**PE O-20:0_16:0**

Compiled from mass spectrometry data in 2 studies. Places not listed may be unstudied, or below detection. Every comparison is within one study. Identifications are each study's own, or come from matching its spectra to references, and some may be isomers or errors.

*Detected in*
* small intestine (Mus musculus): 1 study
* liver (Mus musculus): 1 study
* liver tumor (Mus musculus): 1 study